hisF Imidazole glycerol phosphate synthase subunit HisF in Clostridioides difficile [Q18C74]

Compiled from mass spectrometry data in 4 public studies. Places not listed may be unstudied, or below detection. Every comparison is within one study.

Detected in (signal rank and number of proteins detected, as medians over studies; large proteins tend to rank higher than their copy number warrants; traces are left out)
cultured cells | #370 of 1500 (2 studies, 330 to 400)
spores | #380 of 1100 (1 study)
cultured cells (Clostridioides difficile with Agathobacter rectalis) | #700 of 1700 (1 study)

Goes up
spores vs vegetative cells, in spores of Clostridioides difficile 630 vs vegetative cells of Clostridioides difficile 630 grown in culture: 2.4-fold (n=3)

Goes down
co-culture with Agathobacter rectalis vs mono-culture, in Clostridioides difficile 630 grown anaerobically in mGAM medium: 2.2-fold (n=4)